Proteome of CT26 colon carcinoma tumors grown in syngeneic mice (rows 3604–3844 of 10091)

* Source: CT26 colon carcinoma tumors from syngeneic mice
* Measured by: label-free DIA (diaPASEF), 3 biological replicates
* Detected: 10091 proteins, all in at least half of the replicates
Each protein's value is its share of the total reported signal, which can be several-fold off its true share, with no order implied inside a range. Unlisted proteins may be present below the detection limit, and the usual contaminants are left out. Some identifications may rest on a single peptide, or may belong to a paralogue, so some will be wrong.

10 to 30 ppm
* Abcf3
* Acta1
* Acyp1
* Adamts16
* Adissp
* Adprh
* Adprs
* Ak3
* Angptl2
* Ankle2
* Ano8
* App
* Araf
* Arhgef6
* Arid1b
* Arl6ip1
* Armc6
* Ass1
* Atl2
* Atp9b
* Atxn7l3b
* Bag1
* Bet1
* Bicd2
* Bpgm
* Bub1b
* C5
* Camk2g
* Cdk7
* Cdk9
* Cert1
* Cfap20
* Cfl2
* Cggbp1
* Chaf1a
* Chil3
* Cip2a
* Clip1
* Cnnm3
* Cog7
* Col6a2
* Commd7
* Commd8
* Coq5
* Coq8b
* Crebbp
* Csnk1g3
* Cwc27
* Czib
* Dars2
* Dbr1
* Dctn6
* Dcun1d4
* Ddah2
* Ddx31
* Dnajb12
* Dnajb6
* Dnajc5
* Dock10
* Dock11
* Dock2
* Dph1
* Dr1
* Dysf
* Echdc1
* Echdc3
* Eef1akmt1
* Efemp2
* Efhd1
* Epn2
* Eppk1
* Fam114a2
* Fastkd2
* Fcgr4
* Fdx1
* Fnbp1
* Fndc3b
* Fnta
* Focad
* Gigyf2
* Glce
* Gle1
* Gmfb
* Gp1bb
* Gpkow
* Gripap1
* Grk2
* Gsdmc
* Gtf3c1
* Guk1
* Gyg1
* Hells
* Icam1
* Ifi203
* Ifi30
* Ifit3
* Ighg2a
* Insr
* Ints4
* Isy1
* Itga1
* Itprid2
* Klkb1
* Lama5
* Lars2
* Lpgat1
* Lrba
* Lrch4
* Lrp4
* Lrrfip2
* Lsg1
* Ltn1
* Mapk10
* Med13l
* Mettl16
* Mff
* Mlycd
* Morc3
* Morf4l2
* Mospd2
* Mpeg1
* Mrpl27
* Mrpl30
* Mrpl58
* Mrps33
* Msi2
* Mtarc1
* Mthfs
* Mtpap
* Myo9b
* Mzt1
* Naa35
* Nadk
* Ndc1
* Ndufaf1
* Ndufaf5
* Nectin2
* Nek9
* Nipbl
* Nmd3
* Notch2
* Nt5c3b
* Nubp2
* Nudt2
* Obsl1
* Ogfod3
* Osbpl11
* Osbpl3
* Otulin
* P01634 Ig kappa chain V-V region MOPC 21
* P01806 Ig heavy chain V region 441
* P3h3
* Pcid2
* Pcnx4
* Pcyt1a
* Pex5
* Pgs1
* Phldb1
* Pip4p1
* Plpp1
* Pofut2
* Pogz
* Pold2
* Polr2l
* Ppp1r8
* Ppp1r9b
* Ppp2r1b
* Ppp6r1
* Prkab2
* Prrc2a
* Prrc2c
* Ptgr2
* Ptp4a2
* Pwwp2b
* Rabgap1l
* Rabggtb
* Rbm5
* Reep4
* Rfc5
* Rmdn1
* Rnf14
* Rnf40
* Rock1
* Rp2
* Sec16a
* Selenon
* Serpinf1
* Sh3pxd2b
* Siae
* Slc1a4
* Slc25a51
* Slc35b1
* Slc39a7
* Slc6a6
* Slc7a1
* Snap29
* Sorbs3
* Specc1
* Spryd4
* Srd5a3
* Srrm2
* Stam2
* Stat5b
* Stk10
* Stn1
* Stx2
* Surf1
* Surf2
* Tbc1d5
* Tex2
* Thoc3
* Tmem176a
* Tmem63a
* Tmem63b
* Tns2
* Tor1aip2
* Tpcn1
* Trp53i11
* Ttc28
* Txlna
* Txnl4a
* Tyms
* Ube2h
* Ubxn7
* Uevld
* Uprt
* Use1
* Usp8
* Utp25
* Vcpip1
* Vhl
* Vldlr
* Vps13c
* Vps26c
* Vps4a
* Vps52
* Wdr33
* Wdr6
* Wdr82
* Zbtb8os
* Zxdc